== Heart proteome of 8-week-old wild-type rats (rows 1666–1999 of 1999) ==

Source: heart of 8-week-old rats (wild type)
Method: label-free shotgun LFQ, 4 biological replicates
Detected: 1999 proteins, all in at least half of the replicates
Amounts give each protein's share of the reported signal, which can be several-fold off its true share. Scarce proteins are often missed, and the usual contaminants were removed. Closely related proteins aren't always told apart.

Pfdn6 [Q6MGC4]	4.5 ppm
Mrps25 [Q4QR80]	4.5 ppm, seen in 3 of 4
Glrx2 [Q6AXW1]	4.4 ppm, seen in 3 of 4
Bag5 [Q5QJC9]	4.4 ppm, seen in 2 of 4
Cuta [Q6MGD0]	4.4 ppm
Kpna3 [Q56R18]	4.4 ppm
Set [Q63945]	4.4 ppm, seen in 3 of 4
Agpat3 [G3V648]	4.4 ppm
Nmnat3 [F7F588]	4.4 ppm, seen in 3 of 4
Lpp [Q5XI07]	4.4 ppm, seen in 3 of 4
Cds2 [Q91XU8]	4.4 ppm
Snx9 [M0R9L3]	4.4 ppm
Capn1 [P97571]	4.3 ppm
Ogt [P56558]	4.3 ppm, seen in 3 of 4
Ndufaf2 [A0A0G2JZF6]	4.3 ppm, seen in 3 of 4
Xirp2 [Q71LX6]	4.3 ppm
Mrpl45 [D4A104]	4.2 ppm, seen in 3 of 4
Naa50 [D4A5Y6]	4.2 ppm, seen in 3 of 4
Mrpl9 [Q641X9]	4.2 ppm, seen in 3 of 4
Hpcal1 [P62749]	4.2 ppm, seen in 3 of 4
Sarnp [Q498U4]	4.2 ppm
Rnf114 [Q6J2U6]	4.2 ppm, seen in 3 of 4
Srsf2 [Q6PDU1]	4.1 ppm, seen in 3 of 4
Ppp3ca [P63329]	4.1 ppm, seen in 2 of 4
Mrps10 [Q7TQ82]	4.1 ppm, seen in 2 of 4
Triap1 [D3ZY71]	4.1 ppm
Smtn [D4ABA5]	4.1 ppm, seen in 3 of 4
Prkcsh [B1WC34]	4 ppm
Tbca [Q6PEC1]	4 ppm, seen in 3 of 4
Ensa [P60841]	4 ppm, seen in 3 of 4
Lsm2 [A0A0G2K8Q7]	4 ppm
Steap4 [Q4V8K1]	4 ppm
Cfi [Q9WUW3]	3.9 ppm
Cav2 [Q2IBC5]	3.9 ppm
Hbs1l [Q6AXM7]	3.9 ppm, seen in 3 of 4
Lyrm1 [B2RYU8]	3.9 ppm
Efhd1 [D4A9T5]	3.9 ppm, seen in 3 of 4
Cacybp [Q6AYK6]	3.9 ppm
Slc25a10 [O89035]	3.8 ppm
L2hgdh [D3ZVS2]	3.8 ppm, seen in 2 of 4
Gars1 [Q5I0G4]	3.8 ppm, seen in 2 of 4
Apex1 [P43138]	3.8 ppm, seen in 3 of 4
Cast [P27321]	3.8 ppm
Itga1 [P18614]	3.8 ppm
Mrps23 [D3ZIN7]	3.7 ppm
Rmdn3 [Q66H15]	3.7 ppm, seen in 3 of 4
Rpl29 [P25886]	3.7 ppm
Herc4 [Q5PQN1]	3.7 ppm, seen in 3 of 4
Fyco1 [D3Z9D2]	3.7 ppm, seen in 3 of 4
Mrpl33 [A0A0G2K791]	3.7 ppm, seen in 3 of 4
Sf3b3 [E9PT66]	3.7 ppm, seen in 3 of 4
Brox [Q4V8K5]	3.7 ppm, seen in 3 of 4
Eif3b [Q4G061]	3.7 ppm, seen in 3 of 4
Icam2 [Q6AXM6]	3.7 ppm, seen in 3 of 4
Ddx17 [E9PT29]	3.7 ppm, seen in 3 of 4
Homer1 [Q9Z214]	3.6 ppm, seen in 3 of 4
Nars2 [A0A0G2K7D7]	3.6 ppm
Enpep [P50123]	3.6 ppm, seen in 2 of 4
Mrpl40 [P83565]	3.6 ppm, seen in 3 of 4
Arcn1 [Q66H80]	3.6 ppm
Tfg [Q4R1A4]	3.6 ppm, seen in 3 of 4
Tmx2 [Q5XIK2]	3.6 ppm, seen in 3 of 4
Trim5 [Q6AYT1]	3.6 ppm, seen in 2 of 4
Snrnp200 [F1LNJ2]	3.6 ppm
Map1 [P01048]	3.6 ppm
Mrpl14 [Q7M0E7]	3.6 ppm, seen in 3 of 4
Glrx [Q9ESH6]	3.6 ppm
Pam16 [D3ZZV1]	3.6 ppm
Slc30a9 [D3ZWW5]	3.6 ppm
Adipoq [Q8K3R4]	3.5 ppm
Coa7 [D4AC65]	3.5 ppm, seen in 3 of 4
Cd48 [P10252]	3.5 ppm, seen in 3 of 4
Rcsd1 [F1M4V3]	3.5 ppm
Serpinf2 [F7FHF3]	3.5 ppm
Lactb2 [Q561R9]	3.5 ppm, seen in 3 of 4
Rps6ka3 [D3Z8E0]	3.5 ppm, seen in 3 of 4
Ppp2r5c [D4A1A5]	3.5 ppm
Ablim2 [Q6KC51]	3.5 ppm
Ganab [D3ZAN3]	3.5 ppm, seen in 3 of 4
Pacsin3 [G3V9N7]	3.4 ppm, seen in 2 of 4
Cnn3 [P37397]	3.4 ppm
Dnajb2 [D4ABC2]	3.4 ppm, seen in 3 of 4
Srp54 [Q6AYB5]	3.4 ppm, seen in 3 of 4
Nisch [Q4G017]	3.4 ppm
Inpp5a [D3ZZX1]	3.3 ppm, seen in 3 of 4
Arpp19 [Q712U5]	3.3 ppm, seen in 3 of 4
Map1b [P15205]	3.3 ppm, seen in 3 of 4
Acox3 [Q63448]	3.3 ppm, seen in 2 of 4
Nherf2 [Q920G2]	3.3 ppm, seen in 3 of 4
Naa15 [D3ZD89]	3.3 ppm
Trabd [D3ZML4]	3.3 ppm, seen in 2 of 4
Cmc1 [D3ZTN2]	3.2 ppm
Flii [Q5RKI5]	3.2 ppm, seen in 3 of 4
Enah [Q5XHX3]	3.2 ppm, seen in 3 of 4
Hmox2 [P23711]	3.2 ppm, seen in 3 of 4
Spag9 [E9PSJ4]	3.2 ppm, seen in 3 of 4
Lzic [Q5PQN7]	3.2 ppm
B0BNC9 – Quinone oxidoreductase-like protein 2	3.2 ppm, seen in 2 of 4
A0A0G2JSV6	3.2 ppm
Stk24 [B0LT89]	3.2 ppm, seen in 3 of 4
Thnsl1 [E9PTK4]	3.1 ppm, seen in 3 of 4
Psmd14 [Q4V8E2]	3.1 ppm, seen in 2 of 4
Ppfibp1 [A0A0G2K781]	3.1 ppm, seen in 3 of 4
Atad3a [Q3KRE0]	3.1 ppm, seen in 2 of 4
Ttc38 [D4ACL2]	3.1 ppm, seen in 2 of 4
Tnpo1 [F1LQP9]	3.1 ppm, seen in 3 of 4
Dync1li2 [Q62698]	3.1 ppm, seen in 2 of 4
Mrps18a [Q6PDU2]	3.1 ppm
Map2k2 [P36506]	3.1 ppm, seen in 3 of 4
Lamtor5 [D3ZF11]	3.1 ppm, seen in 3 of 4
Igfbp7 [F1M9B2]	3 ppm, seen in 3 of 4
Vps29 [B2RZ78]	3 ppm
Ube2i [P63281]	3 ppm, seen in 2 of 4
Usp9x [A0A0G2K2C7]	3 ppm, seen in 3 of 4
Cab39 [D3ZJ77]	3 ppm, seen in 2 of 4
Aak1 [P0C1X8]	3 ppm
Prkcd [P09215]	3 ppm, seen in 3 of 4
Ampd3 [O09178]	3 ppm, seen in 3 of 4
Arpc5l [A1L108]	3 ppm, seen in 2 of 4
Mrpl32 [D4AEG6]	3 ppm, seen in 2 of 4
Cul1 [B1WBY1]	3 ppm, seen in 3 of 4
Ndufaf1 [F1LWG4]	2.9 ppm, seen in 3 of 4
Nrp1 [Q9QWJ9]	2.9 ppm, seen in 2 of 4
Tango2 [D3ZY86]	2.9 ppm, seen in 2 of 4
Dhx9 [D4A9D6]	2.9 ppm, seen in 2 of 4
Add3 [Q62847]	2.9 ppm, seen in 3 of 4
Clasp2 [Q99JD4]	2.8 ppm
Lsm4 [D4A2C6]	2.8 ppm
Rab6a [Q9WVB1]	2.8 ppm
Ftl1 [P02793]	2.8 ppm, seen in 2 of 4
Luc7l2 [B2RYP6]	2.8 ppm
Snrpa [Q5U214]	2.7 ppm, seen in 2 of 4
Wipi1 [B2RYM2]	2.7 ppm
Rab11fip5 [A0A0G2K4A0]	2.7 ppm, seen in 3 of 4
Serpind1 [Q64268]	2.7 ppm, seen in 3 of 4
Mrpl46 [Q5RK00]	2.6 ppm, seen in 3 of 4
Diablo [Q5RK17]	2.6 ppm
Pdcl3 [Q4KLJ8]	2.6 ppm, seen in 3 of 4
Qki [Q91XU1]	2.6 ppm, seen in 3 of 4
Enoph1 [Q5PPH0]	2.6 ppm, seen in 3 of 4
Atp6v0d1 [Q5M7T6]	2.6 ppm, seen in 3 of 4
Cacna2d1 [P54290]	2.6 ppm, seen in 3 of 4
Erap1 [Q9JJ22]	2.5 ppm, seen in 2 of 4
Fam98b [D4AE02]	2.5 ppm, seen in 3 of 4
Eftud2 [F1LM66]	2.5 ppm, seen in 3 of 4
Osbp [D4A9D8]	2.5 ppm, seen in 2 of 4
Babam2 [Q6P7Q1]	2.4 ppm, seen in 2 of 4
Zswim9 [D3ZHE3]	2.4 ppm, seen in 2 of 4
Yars2 [Q5I0L3]	2.4 ppm, seen in 2 of 4
Clasp1 [A0A0G2JTD7]	2.4 ppm, seen in 3 of 4
Mat2a [P18298]	2.4 ppm, seen in 2 of 4
Fam120a [D4AB03]	2.4 ppm, seen in 3 of 4
Serpina10 [Q62975]	2.4 ppm, seen in 3 of 4
Ccar2 [F1LM55]	2.3 ppm
Endog [Q3V5X8]	2.3 ppm, seen in 2 of 4
As3mt [Q8VHT6]	2.3 ppm, seen in 3 of 4
Lmnb2 [D3ZLC1]	2.3 ppm
Gsta3 [P04904]	2.3 ppm, seen in 2 of 4
Bcap31 [Q6AY58]	2.3 ppm
Supv3l1 [Q5EBA1]	2.3 ppm, seen in 2 of 4
Mapkapk2 [F1M9C0]	2.2 ppm, seen in 2 of 4
Nek7 [D3ZBE5]	2.2 ppm, seen in 2 of 4
Mrpl50 [D3ZYL4]	2.2 ppm, seen in 2 of 4
Pdap1 [Q62785]	2.2 ppm, seen in 2 of 4
Dctn5 [G3V8C0]	2.2 ppm
Ptrh2 [Q5XI86]	2.2 ppm
Gnb5 [P62882]	2.2 ppm, seen in 3 of 4
Nudcd2 [Q5M823]	2.1 ppm, seen in 3 of 4
Clpb [Q9WTT2]	2.1 ppm, seen in 2 of 4
Utrn [G3V7L1]	2.1 ppm, seen in 3 of 4
Snx27 [Q8K4V4]	2.1 ppm, seen in 2 of 4
Hcfc1 [D3ZN95]	2.1 ppm, seen in 3 of 4
Naa11 [Q4V8K3]	2.1 ppm, seen in 3 of 4
Qrsl1 [Q5FWT5]	2 ppm, seen in 3 of 4
Lars1 [Q5PPJ6]	2 ppm, seen in 3 of 4
Srpra [Q3KRC3]	2 ppm, seen in 2 of 4
Hnrnpul1 [D4A962]	2 ppm, seen in 2 of 4
Twf1 [Q5RJR2]	2 ppm, seen in 3 of 4
Atp6v1e1 [Q6PCU2]	1.9 ppm, seen in 2 of 4
Rbm8a [Q27W01]	1.9 ppm, seen in 2 of 4
Clint1 [Q6DGF2]	1.9 ppm
Atp6v1h [A0A0G2K9J2]	1.9 ppm, seen in 3 of 4
Uba5 [Q5M7A4]	1.9 ppm, seen in 3 of 4
Elp1 [Q8VHU4]	1.9 ppm, seen in 3 of 4
Ubqln4 [D4A3P1]	1.9 ppm, seen in 3 of 4
Epb41l2 [D3ZM69]	1.9 ppm, seen in 3 of 4
Parp1 [P27008]	1.9 ppm, seen in 2 of 4
Fgf1 [P61149]	1.9 ppm, seen in 2 of 4
Hectd1 [D3ZLS5]	1.9 ppm, seen in 2 of 4
Cacna1c [P22002]	1.8 ppm, seen in 2 of 4
Cyfip1 [A0A0G2K472]	1.8 ppm, seen in 3 of 4
Stat5b/Stat5a [P52632]	1.8 ppm
Vps4a [Q793F9]	1.8 ppm, seen in 2 of 4
Nadk2 [Q1HCL7]	1.8 ppm
Safb [O88453]	1.8 ppm, seen in 2 of 4
Ndrg1 [Q6JE36]	1.8 ppm, seen in 3 of 4
Ranbp2 [D4A054]	1.8 ppm, seen in 2 of 4
Gpd2 [P35571]	1.8 ppm, seen in 3 of 4
Pnpla8 [D3ZRC4]	1.7 ppm, seen in 3 of 4
Stmn1 [P13668]	1.7 ppm, seen in 2 of 4
Mrps26 [Q9EPJ3]	1.7 ppm, seen in 2 of 4
Cebpzos [D3ZL39]	1.7 ppm
Sbds [Q5RK30]	1.7 ppm, seen in 3 of 4
Dhrs7 [D4A0T8]	1.7 ppm, seen in 2 of 4
Pnn [D3ZAY8]	1.7 ppm, seen in 2 of 4
Appl1 [D3ZWA8]	1.7 ppm, seen in 2 of 4
Tnni3k [Q7TQP6]	1.7 ppm, seen in 3 of 4
Rdh13 [D3ZFR9]	1.6 ppm, seen in 2 of 4
Agrn [P25304]	1.6 ppm
Mmaa [D3ZNY3]	1.6 ppm, seen in 2 of 4
Trim55 [Q5PQN5]	1.6 ppm, seen in 3 of 4
Ttc1 [Q66H09]	1.6 ppm, seen in 2 of 4
Hnrnpll [D4A3E1]	1.6 ppm, seen in 2 of 4
Top1 [Q9WUL0]	1.6 ppm
Rtn3 [Q6RJR6]	1.6 ppm, seen in 2 of 4
Gss [P46413]	1.6 ppm, seen in 2 of 4
Tmem38a [A6ZIQ8]	1.5 ppm
Cd93 [Q9ET61]	1.5 ppm, seen in 3 of 4
Apoc1 [P19939]	1.5 ppm, seen in 2 of 4
Pals2 [B5DFE0]	1.5 ppm, seen in 3 of 4
Khsrp [Q99PF5]	1.5 ppm, seen in 3 of 4
Swap70 [D3ZRE7]	1.5 ppm, seen in 2 of 4
Metap2 [P38062]	1.5 ppm, seen in 2 of 4
A0A0G2K7X7	1.5 ppm, seen in 2 of 4
Selenof [Q923V8]	1.5 ppm, seen in 2 of 4
Maip1 [Q6AY04]	1.5 ppm, seen in 3 of 4
Scfd1 [Q62991]	1.4 ppm, seen in 2 of 4
Oxr1 [Q4V8B0]	1.4 ppm, seen in 2 of 4
Rbp1 [P02696]	1.4 ppm, seen in 2 of 4
Marcks [P30009]	1.4 ppm
Akap12 [Q5QD51]	1.4 ppm, seen in 3 of 4
Dtna [D4A772]	1.4 ppm, seen in 2 of 4
Tpd52 [A0A0G2K865]	1.4 ppm, seen in 2 of 4
Celf1 [Q4QQT3]	1.4 ppm, seen in 2 of 4
Nudc [Q63525]	1.3 ppm, seen in 2 of 4
Pet100 [D3ZHD3]	1.3 ppm, seen in 3 of 4
Ncam1 [P13596]	1.3 ppm, seen in 2 of 4
Fbxo40 [F1LXQ1]	1.3 ppm, seen in 2 of 4
Emilin1 [D3Z9E1]	1.3 ppm, seen in 3 of 4
Snrnp70 [D3Z8H0]	1.3 ppm, seen in 2 of 4
Etl4 [M0R5H1]	1.3 ppm, seen in 3 of 4
Mapk9 [P49186]	1.3 ppm, seen in 2 of 4
Epn1 [O88339]	1.3 ppm, seen in 2 of 4
Pacs1 [O88588]	1.3 ppm, seen in 3 of 4
Cacnb2/Cacnb4/Cacnb1 [Q8VGC3]	1.2 ppm, seen in 2 of 4
M0RA79	1.2 ppm, seen in 2 of 4
Mta2 [B2GV01]	1.2 ppm, seen in 2 of 4
Spcs2 [D3ZD11]	1.2 ppm, seen in 2 of 4
Tuba3a [Q68FR8]	1.2 ppm, seen in 2 of 4
Eps15l1 [D3ZJR1]	1.2 ppm, seen in 2 of 4
Plcb4 [Q9QW07]	1.2 ppm, seen in 2 of 4
Timm22 [Q9JKW1]	1.1 ppm, seen in 2 of 4
A0A0G2JUM8	1.1 ppm, seen in 2 of 4
Mdp1 [D4A4U3]	1.1 ppm, seen in 2 of 4
Srrm2 [A0A0G2K2M9]	1.1 ppm, seen in 3 of 4
Msrb2 [Q4FZX5]	1.1 ppm, seen in 2 of 4
Bnip1 [Q8VHI8]	1.1 ppm, seen in 2 of 4
Dsc2 [D3ZJR7]	1.1 ppm, seen in 2 of 4
P20759 – Ig gamma-1 chain C region	1.1 ppm, seen in 2 of 4
Chmp3 [Q8CGS4]	1.1 ppm, seen in 2 of 4
Pdk4 [G3V778]	1.1 ppm, seen in 2 of 4
Denr [D3ZU54]	1.1 ppm, seen in 3 of 4
Mia2 [A0A0G2JXM0]	1 ppm, seen in 3 of 4
Susd2 [A0A0G2K0Q8]	1 ppm, seen in 2 of 4
Cdh5 [F1M7E5]	1 ppm, seen in 2 of 4
Ewsr1 [A0A0G2K850]	1 ppm, seen in 2 of 4
Ube2v2 [Q7M767]	1 ppm, seen in 2 of 4
Parp3 [Q5U2U3]	1 ppm, seen in 2 of 4
Apoa2 [P04638]	1 ppm, seen in 2 of 4
Hnrnpa0 [F1M3H8]	1 ppm, seen in 2 of 4
Smap2 [B1WBX6]	1 ppm, seen in 2 of 4
Alkbh3 [Q5XIC8]	1 ppm, seen in 2 of 4
Mrps11 [D4A040]	0.98 ppm, seen in 3 of 4
A0A0G2K8N1	0.93 ppm, seen in 2 of 4
Kif1c [O35787]	0.93 ppm, seen in 2 of 4
Eif3g [Q5RK09]	0.92 ppm, seen in 2 of 4
Mrpl21 [D3ZMR9]	0.91 ppm, seen in 2 of 4
Ptprd [M0RB22]	0.9 ppm, seen in 2 of 4
Ubl4a [B2GV38]	0.89 ppm, seen in 2 of 4
Palld [P0C5E3]	0.87 ppm, seen in 2 of 4
Obsl1 [D3ZZ80]	0.86 ppm, seen in 2 of 4
Map1a [P34926]	0.85 ppm, seen in 3 of 4
Hook3 [Q7TQ77]	0.83 ppm, seen in 2 of 4
Retsat [Q8VHE9]	0.81 ppm, seen in 3 of 4
Tpr [F1MA98]	0.81 ppm, seen in 2 of 4
Dnajb6 [Q6AYU3]	0.81 ppm, seen in 2 of 4
Ppp2cb [P62716]	0.79 ppm, seen in 2 of 4
Ppp1r3a [D3ZM60]	0.79 ppm, seen in 2 of 4
Enpp3 [P97675]	0.77 ppm, seen in 2 of 4
Rragc [Q0D2L6]	0.75 ppm, seen in 2 of 4
Cul3 [B5DF89]	0.75 ppm, seen in 2 of 4
Dnajc3 [Q9R0T3]	0.73 ppm, seen in 2 of 4
Ruvbl2 [G3V8T5]	0.73 ppm, seen in 2 of 4
Strn3 [P58405]	0.7 ppm, seen in 2 of 4
Lbr [O08984]	0.7 ppm
Chmp2b [F1M8B7]	0.7 ppm, seen in 2 of 4
Clic2 [Q5M883]	0.69 ppm, seen in 2 of 4
Ap3d1 [B5DFK6]	0.69 ppm, seen in 2 of 4
Epb42 [B5DF57]	0.69 ppm, seen in 2 of 4
Ptrhd1 [D3ZBG6]	0.69 ppm, seen in 2 of 4
Rmdn2 [Q498D5]	0.67 ppm, seen in 2 of 4
Rbfox2 [A1A5R1]	0.65 ppm, seen in 2 of 4
Lrrc47 [F1LT49]	0.64 ppm, seen in 2 of 4
Ciao3 [Q5BK18]	0.62 ppm, seen in 2 of 4
Bag6 [Q6MG49]	0.62 ppm, seen in 2 of 4
Cpox [Q3B7D0]	0.62 ppm, seen in 2 of 4
Pelo [Q5XIP1]	0.55 ppm, seen in 3 of 4
Gcat [A0A0G2K2Q2]	0.53 ppm, seen in 2 of 4
Hgs [Q9JJ50]	0.5 ppm, seen in 2 of 4
Bzw1 [Q6P7P5]	0.46 ppm, seen in 2 of 4
Abcc1 [Q8CG09]	0.41 ppm, seen in 2 of 4
Igf2r [G3V824]	0.41 ppm, seen in 2 of 4
Apip [D3ZUI1]	0.4 ppm, seen in 2 of 4
Rbm39 [Q5BJP4]	0.39 ppm, seen in 2 of 4
Srsf3 [Q0ZFS8]	0.37 ppm
Aamp [G3V7V2]	0.33 ppm, seen in 3 of 4
Mrps6 [F1M6D0]	0.3 ppm, seen in 2 of 4
Atp5if1 [Q03344]	0.3 ppm, seen in 2 of 4
Trip10 [P97531]	0.29 ppm
C1h11orf58 [G3V8R0]	0.28 ppm, seen in 2 of 4
Abraxas2 [D4A415]	0.22 ppm
Atxn2 [F1M049]	0.22 ppm, seen in 3 of 4
Cd151 [Q9QZA6]	0.16 ppm, seen in 2 of 4
Bcap29 [Q5XIU4]	0.14 ppm, seen in 3 of 4
Sart3 [D3ZAS8]	0.14 ppm, seen in 2 of 4
Nedd4 [Q62940]	0.12 ppm, seen in 2 of 4
Zfr [Q562A2]	0.1 ppm
Vwa5a [Q75WE7]	0.085 ppm, seen in 2 of 4
Pcm1 [G3V7E6]	0.082 ppm, seen in 3 of 4
Tmx3 [M0R402]	0.074 ppm, seen in 2 of 4
Hmgn5 [B4F777]	0.073 ppm, seen in 2 of 4
Tspan9 [D4AAV9]	0.063 ppm, seen in 2 of 4
Nptn [P97546]	0.063 ppm, seen in 3 of 4
Cpsf7 [Q5XI29]	0.007 ppm, seen in 2 of 4